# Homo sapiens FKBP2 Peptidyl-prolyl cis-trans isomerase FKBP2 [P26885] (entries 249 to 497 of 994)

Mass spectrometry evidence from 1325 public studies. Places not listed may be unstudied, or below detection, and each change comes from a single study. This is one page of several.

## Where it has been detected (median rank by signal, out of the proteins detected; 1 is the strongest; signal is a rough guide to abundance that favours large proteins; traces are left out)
* neural retina [#410 of 810 (1 study)]
* left ventricle [#1000 of 5000 (5 studies, 530 to 1800)]
* myocardium [#770 of 2800 (1 study)]
* A549-ACE2 cells (Homo sapiens with Severe acute respiratory syndrome-related coronavirus) [#1100 of 5700 (1 study)]
* MEG-01 cells [#1200 of 7300 (2 studies, 570 to 1900)]
* ERα-CALUX cells [#1000 of 4700 (1 study)]
* H1299 cells [#1200 of 7300 (3 studies, 550 to 3800)]
* BT-474 cells [#1100 of 6100 (3 studies, 840 to 1200)]
* cytotrophoblast progenitor cells [#790 of 2900 (1 study)]
* urinary bladder [#990 of 4600 (1 study)]
* microglia [#1200 of 7200 (1 study)]
* iPSC-derived retinal pigment epithelium [#1300 of 7600 (1 study)]
* PEO1 cells [#1200 of 6300 (1 study)]
* dorsolateral prefrontal cortex [#790 of 2800 (1 study)]
* melanoma [#1300 of 7300 (3 studies, 490 to 3300)]
* tonsil [#890 of 3600 (2 studies, 860 to 920)]
* subcutaneous adipose tissue [#830 of 3100 (4 studies, 470 to 1100)]
* oocytes [#650 of 1900 (1 study)]
* HL-60 cells [#1100 of 5400 (5 studies, 550 to 2600)]
* skeletal muscle myotubes [#880 of 3400 (2 studies, 690 to 1100)]
* seminal vesicle [#640 of 1800 (1 study)]
* mesenchymal stem cells [#1200 of 6800 (3 studies, 960 to 1800)]
* skin fibroblasts [#970 of 4100 (8 studies, middle half 890 to 1300)]
* kidney [#850 of 3100 (8 studies, middle half 600 to 1700)]
* colon cancer cells [#1200 of 6100 (1 study)]
* DAOY cells [#1200 of 5900 (2 studies, 840 to 1500)]
* MKL-1 cells (Homo sapiens with Merkel cell polyomavirus) [#960 of 3900 (1 study)]
* Huh-7 Lunet cells [#800 of 2700 (1 study)]
* IMR-90 cells [#1300 of 7500 (1 study)]
* DKFZ-BT40 cells [#1200 of 5600 (1 study)]
* pericytes [#1200 of 6500 (1 study)]
* kidney cortex [#870 of 3100 (3 studies, 540 to 1300)]
* sensorimotor cortex [#880 of 3200 (1 study)]
* breast [#970 of 3900 (4 studies, 720 to 2100)]
* esophagus [#1200 of 5800 (3 studies, 660 to 1700)]
* LN-229 cells [#840 of 2900 (1 study)]
* limbal epithelial stem cells [#1000 of 4100 (1 study)]
* LS174T cells [#1200 of 6000 (1 study)]
* KCNR cells [#1500 of 8700 (1 study)]
* MKN45 cells [#780 of 2400 (1 study)]
* soleus muscle [#940 of 3600 (1 study)]
* iPSC-derived neurons [#1300 of 6800 (6 studies, 700 to 2800)]
* RD cells [#1400 of 7700 (2 studies, 1200 to 1500)]
* SKOV3-IP1 cells [#1300 of 6300 (1 study)]
* ovarian tumor [#1400 of 7300 (3 studies, 350 to 1600)]
* gastric cancer cell lines [#1400 of 7500 (1 study)]
* HBLAK cells [#780 of 2400 (1 study)]
* EBC-1 cells [#1100 of 5000 (2 studies, 1000 to 1200)]
* AMO-1 cells [#1000 of 3900 (2 studies, 670 to 1300)]
* heart left ventricle [#1000 of 4300 (4 studies, 560 to 2100)]
* SH-SY5Y cells [#1400 of 7300 (14 studies, middle half 1000 to 1700)]
* HEK293 Flp-In cells [#1500 of 8400 (1 study)]
* pericytes (Homo sapiens with Human immunodeficiency virus 1 with Severe acute respiratory syndrome coronavirus 2) [#1300 of 6500 (1 study)]
* femoral artery [#970 of 3600 (1 study)]
* SUM159PT cells [#1200 of 5500 (5 studies, 720 to 2100)]
* U251 cells [#1200 of 5400 (3 studies, 1100 to 2200)]
* patient-derived glioblastoma cells [#1000 of 4100 (1 study)]
* AML cells [#1200 of 5800 (4 studies, 640 to 2900)]
* embryonic stem cells [#1400 of 7100 (6 studies, 800 to 3700)]
* pericytes (Homo sapiens with Severe acute respiratory syndrome coronavirus 2) [#1300 of 6500 (1 study)]
* glioblastoma tumor [#910 of 3100 (1 study)]
* THP-1 macrophages [#1100 of 4800 (8 studies, middle half 410 to 1900)]
* amniotic fluid cells [#770 of 2200 (2 studies, 730 to 810)]
* myotubes [#990 of 3700 (2 studies, 910 to 1100)]
* A1847 cells [#1100 of 4400 (1 study)]
* MOLM-13 cells [#1200 of 5800 (3 studies, 290 to 1700)]
* Huh7 xenograft tumor (Homo sapiens with Mus musculus) [#1100 of 4400 (1 study)]
* HepaRG cells [#770 of 2200 (2 studies, 660 to 880)]
* alveolar type 2 epithelial cells [#840 of 2600 (1 study)]
* 22Rv1 cells [#1200 of 5100 (8 studies, middle half 790 to 1500)]
* cardiac fibroblasts [#930 of 3200 (2 studies, 310 to 1600)]
* Huh7 cells (Homo sapiens with MERS coronavirus) [#1400 of 6900 (1 study)]
* HepG2 cells [#1300 of 5800 (21 studies, middle half 720 to 1700)]
* NCH82 cells [#840 of 2600 (1 study)]
* MCF10A cells [#1200 of 4900 (8 studies, middle half 970 to 1700)]
* colorectal tumor [#1100 of 4000 (5 studies, 320 to 1400)]
* retina [#1100 of 4100 (2 studies, 580 to 1500)]
* NT2 cells [#1300 of 6100 (2 studies, 540 to 2100)]
* middle temporal gyrus [#950 of 3200 (1 study)]
* colon mucosa [#1000 of 3700 (4 studies, 620 to 1500)]
* LS1034 cells [#1500 of 7900 (1 study)]
* diffuse intrinsic pontine glioma cells [#960 of 3300 (1 study)]
* intracellular in epithelial cells (Pseudomonas aeruginosa with Homo sapiens) [#1100 of 4200 (1 study)]
* HPAF-II cells [#1000 of 3800 (2 studies, 940 to 1100)]
* Huh7 cells (Homo sapiens with SARS coronavirus) [#1300 of 6500 (1 study)]
* Tig120 fibroblasts [#990 of 3500 (1 study)]
* brown adipocytes [#930 of 3100 (1 study)]
* HLE-B3 cells [#1100 of 4600 (1 study)]
* induced pluripotent stem cells [#1400 of 7100 (19 studies, middle half 1100 to 2200)]
* HFF-1 cells [#1200 of 4700 (4 studies, 810 to 1300)]
* IMR-32 cells [#950 of 3200 (1 study)]
* breast tumor [#1000 of 3700 (8 studies, middle half 530 to 1300)]
* carotid atherosclerotic plaque [#940 of 3000 (2 studies, 890 to 980)]
* right atrium [#1200 of 5200 (2 studies, 1100 to 1400)]
* cancer-associated fibroblasts [#1400 of 6700 (2 studies, 990 to 1800)]
* temporal cortex [#1200 of 4800 (2 studies, 1000 to 1300)]
* JSQ-3 cells [#980 of 3300 (1 study)]
* H460 cells [#1200 of 4800 (2 studies, 1100 to 1200)]
* SK-N-SH cells [#990 of 3300 (1 study)]
* MDA-MB-231 cells [#1100 of 4200 (35 studies, middle half 800 to 1600)]
* HD-MB03 cells [#1100 of 4300 (2 studies, 780 to 1500)]
* QBI-293 cells [#1400 of 7000 (1 study)]
* RC-K8 cells [#1500 of 7800 (1 study)]
* hepatic stellate cells [#1400 of 6400 (1 study)]
* colon [#1000 of 3500 (6 studies, 430 to 1300)]
* pluripotent stem cell-derived neurons [#1100 of 4100 (1 study)]
* HFE145 cells [#850 of 2400 (1 study)]
* SK-N-BE(2)-C cells [#1200 of 4700 (1 study)]
* SW1463 cells [#1600 of 8600 (1 study)]
* PLB-985 cells [#1300 of 5900 (1 study)]
* KMS-34 cells [#1200 of 4700 (1 study)]
* pancreatic tumor [#890 of 2600 (3 studies, 850 to 1400)]
* HUVEC-CS cells [#1400 of 5900 (1 study)]
* blood neutrophils [#1100 of 3900 (8 studies, middle half 860 to 1500)]
* jejunal enteroids [#1400 of 6700 (1 study)]
* adrenal medulla [#870 of 2400 (1 study)]
* coronary artery endothelial cells [#1100 of 3900 (4 studies, 480 to 2000)]
* BJ fibroblasts [#880 of 2500 (1 study)]
* PC-3 cells [#1400 of 6400 (9 studies, middle half 440 to 1500)]
* ileum [#1100 of 3500 (1 study)]
* HaCaT cells [#1100 of 3900 (7 studies, 500 to 2900)]
* N/TERT-1 keratinocytes [#1500 of 6900 (1 study)]
* LUHMES cells [#1200 of 4700 (2 studies, 820 to 1600)]
* OV231 cells [#1500 of 7200 (1 study)]
* cerebellar cortex [#690 of 1500 (1 study)]
* epiretinal membrane [#610 of 1200 (1 study)]
* semen [#760 of 1800 (1 study)]
* A549 cells (Homo sapiens with Influenza A virus) [#1500 of 7100 (4 studies, 410 to 2600)]
* skin [#1100 of 4100 (6 studies, 600 to 1900)]
* white matter [#1000 of 3100 (4 studies, 640 to 3600)]
* fibroblasts (Homo sapiens with human cytomegalovirus) [#1500 of 6600 (1 study)]
* HEK293 cells [#1400 of 6000 (44 studies, middle half 1100 to 2200)]
* low-density neutrophils [#1000 of 3100 (1 study)]
* BJ-5ta cells [#1500 of 6400 (1 study)]
* HepAD38 cells [#1200 of 4400 (1 study)]
* SW620 cells [#1500 of 6700 (4 studies, 370 to 2700)]
* Ramos cells [#1400 of 5500 (4 studies, 580 to 2100)]
* U2OS cells [#1300 of 5000 (19 studies, middle half 1000 to 2000)]
* dermal interstitial fluid [#660 of 1300 (1 study)]
* AsPC-1 cells [#1200 of 4000 (3 studies, 790 to 1700)]
* ChiPS4 cells [#1100 of 3900 (1 study)]
* Mono-Mac-6 cells [#1400 of 6000 (1 study)]
* T cells [#1200 of 3900 (6 studies, 980 to 2300)]
* neutrophils [#1100 of 3200 (3 studies, 960 to 1900)]
* SF188 cells [#980 of 2800 (1 study)]
* interventricular septum [#1400 of 5400 (1 study)]
* astrocytes [#1200 of 4000 (3 studies, 1000 to 1700)]
* RH36 cells [#1200 of 4300 (1 study)]
* THP-1 cells (Homo sapiens with Semliki Forest virus) [#1300 of 4900 (1 study)]
* cerebellum [#1100 of 3700 (5 studies, 360 to 1200)]
* temporal lobe [#1200 of 3800 (1 study)]
* PeTa cells [#1100 of 3700 (1 study)]
* melanoma tumor [#980 of 2700 (1 study)]
* SK-HEP-1 cells [#1100 of 3600 (1 study)]
* WM239A cells [#1600 of 7200 (1 study)]
* SK-N-SH cells (Homo sapiens with Severe acute respiratory syndrome coronavirus 2) [#1300 of 4600 (1 study)]
* A549 cells [#1500 of 6200 (27 studies, middle half 1100 to 2200)]
* vertebral bone marrow [#520 of 760 (1 study)]
* MCF-7 cells [#1300 of 4600 (30 studies, middle half 800 to 1700)]
* MV4-11 cells [#1500 of 6300 (6 studies, 640 to 1900)]
* meninges [#1000 of 2800 (2 studies, 970 to 1000)]
* luminal progenitor cells [#1500 of 5800 (1 study)]
* NB4 cells [#1300 of 4900 (2 studies, 720 to 1900)]
* Ewing sarcoma cells [#1600 of 7300 (1 study)]
* MM6 cells [#1500 of 5900 (1 study)]
* skin-derived mast cells [#1200 of 4100 (1 study)]
* Jurkat cells [#1500 of 6200 (17 studies, middle half 950 to 2100)]
* left atrium [#1400 of 5300 (1 study)]
* esophageal epithelium [#960 of 2500 (1 study)]
* SK-MEL-28 cells [#1600 of 7000 (2 studies, 1400 to 1800)]
* BT-20 cells [#1500 of 6000 (2 studies, 460 to 2500)]
* LN-18 cells [#920 of 2300 (1 study)]
* fibroblasts [#1500 of 5700 (6 studies, 480 to 4400)]
* T24 cells [#1300 of 4400 (4 studies, 210 to 2500)]
* SET-2 cells [#1500 of 5900 (1 study)]
* SK-MEL-239 cells [#1300 of 4700 (1 study)]
* brainstem organoids [#1100 of 3000 (1 study)]
* SK-N-SH cells (Homo sapiens with Japanese encephalitis virus) [#1100 of 3200 (1 study)]
* Capan-2 cells [#960 of 2400 (3 studies, 770 to 1100)]
* myoblasts [#1100 of 3400 (1 study)]
* brain organoids (Homo sapiens with Oropouche virus) [#1400 of 5200 (1 study)]
* HFF-1 cells (Homo sapiens with Monkeypox virus) [#1100 of 3000 (1 study)]
* left ventricle myocardium [#1000 of 2700 (2 studies, 690 to 1400)]
* NCI-H1650 cells [#1100 of 3300 (1 study)]
* medulloblastoma [#1700 of 7700 (2 studies, 1300 to 2100)]
* astrocytes (Homo sapiens with Human immunodeficiency virus 1 with Severe acute respiratory syndrome coronavirus 2) [#1500 of 5600 (1 study)]
* enteroids [#1600 of 6300 (1 study)]
* iPSC-derived myoblasts [#1500 of 5700 (1 study)]
* meibomian gland carcinoma cells [#1200 of 3800 (1 study)]
* SK-N-SH cells (Homo sapiens with West Nile virus) [#1100 of 3200 (1 study)]
* kidney tubulointerstitium [#1600 of 6800 (1 study)]
* HCT116 cells [#1500 of 5300 (33 studies, middle half 1200 to 1800)]
* epidermal keratinocytes [#1200 of 3400 (2 studies, 1100 to 1200)]
* CD4+ CAR-T cells [#1400 of 5100 (1 study)]
* T-REx-293 cells [#1900 of 8900 (1 study)]
* dental pulp stem cells [#1300 of 4400 (1 study)]
* colon organoids [#1200 of 3300 (3 studies, 760 to 1700)]
* ME-1 cells [#1500 of 5800 (1 study)]
* VM-Cub-1 cells [#990 of 2400 (1 study)]
* Huh7 cells (Homo sapiens with Severe acute respiratory syndrome coronavirus 2) [#1600 of 5900 (2 studies, 1500 to 1600)]
* OV81.2 cells [#1700 of 7200 (1 study)]
* pancreatic tumor epithelium [#1100 of 3200 (1 study)]
* iPSC-derived cardiomyocytes [#1600 of 6000 (7 studies, 590 to 1800)]
* hippocampus [#1300 of 4200 (3 studies, 950 to 2000)]
* HCA2 fibroblasts [#900 of 2000 (1 study)]
* cancer cell lines [#1700 of 6900 (2 studies, 1000 to 2300)]
* astrocytes (Homo sapiens with Severe acute respiratory syndrome coronavirus 2) [#1500 of 5600 (1 study)]
* ARPE-19 cells [#1700 of 6600 (2 studies, 600 to 2700)]
* tumor interstitial fluid [#970 of 2200 (1 study)]
* keratinocytes [#1300 of 4100 (6 studies, 260 to 2000)]
* OKF6/TERT1 cells [#1300 of 4100 (1 study)]
* lymph node [#920 of 2000 (1 study)]
* myoblasts (Homo sapiens with Zika virus) [#1200 of 3300 (1 study)]
* SW1990 cells [#1700 of 7000 (1 study)]
* brain [#1400 of 4500 (4 studies, 880 to 1800)]
* H4 neuroglioma cells [#1200 of 3500 (1 study)]
* hepatocyte-like cells [#1200 of 3300 (1 study)]
* HT-1080 cells [#1500 of 5000 (5 studies, 990 to 2400)]
* organotypic epidermis [#1700 of 6700 (1 study)]
* right ventricle myocardium [#1100 of 2600 (1 study)]
* amygdala [#860 of 1700 (1 study)]
* endometrial stromal cells [#740 of 1300 (1 study)]
* podocytes [#1100 of 2700 (2 studies, 1000 to 1100)]
* RPTEC/TERT1 cells [#1200 of 3300 (2 studies, 1100 to 1300)]
* A549 cells (Homo sapiens with Human adenovirus C serotype 5) [#1600 of 5600 (1 study)]
* T2 cells [#1400 of 4700 (1 study)]
* umbilical vein endothelial cells [#1600 of 5600 (4 studies, 1300 to 1700)]
* MelJuSo cells [#1500 of 5000 (2 studies, 1400 to 1600)]
* RD cells (Homo sapiens with Enterovirus A71) [#1100 of 2600 (1 study)]
* OCI-AML3 cells [#1400 of 4300 (3 studies, 1100 to 2100)]
* trophectoderm-like cells [#2000 of 8600 (1 study)]
* lung [#1200 of 3100 (9 studies, middle half 600 to 1400)]
* CD4+CCR6+ T cells [#1500 of 5000 (1 study)]
* HEL92.1.7 cells [#1600 of 5800 (1 study)]
* HEK293T cells [#1600 of 5600 (39 studies, middle half 1200 to 2200)]
* N/TERT keratinocytes [#1500 of 4700 (1 study)]
* memory T cells [#1600 of 5500 (1 study)]
* pancreatic tumor stroma [#940 of 1900 (1 study)]
* SK-N-BE(2) cells [#1700 of 6600 (2 studies, 1700 to 1800)]
* THP-1 cells [#1500 of 4800 (14 studies, middle half 1200 to 1900)]
* hepatic progenitor cells [#1300 of 3400 (1 study)]
* CHLA-266 cells [#1100 of 2700 (1 study)]
* Purkinje cells [#1300 of 3400 (1 study)]
* cortical neurons [#1000 of 2200 (1 study)]
* CD34+ bone marrow cells [#1400 of 4100 (1 study)]
* PNT1A cells [#1600 of 5300 (1 study)]
* Hs68 cells [#740 of 1200 (1 study)]
* intestine [#1100 of 2400 (2 studies, 1000 to 1100)]
* valve interstitial cells [#1900 of 7600 (1 study)]